Title: PRKG1, cGMP-dependent protein kinase 1, Bos taurus

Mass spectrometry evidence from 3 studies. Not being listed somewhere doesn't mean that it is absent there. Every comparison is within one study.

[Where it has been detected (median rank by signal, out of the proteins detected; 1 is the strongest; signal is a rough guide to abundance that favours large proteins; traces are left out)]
- submandibular gland; #2200 of 3100 (1 study)
- kidney; #3000 of 5200 (1 study)

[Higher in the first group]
- heat inactivation after EV depletion vs no heat inactivation, in small extracellular vesicles isolated by ultracentrifugation from foetal bovine serum: 1.8x (n=3)
- heat inactivation after EV depletion vs heat inactivation before EV depletion, in small extracellular vesicles isolated by ultracentrifugation from foetal bovine serum: 1.6x (n=3)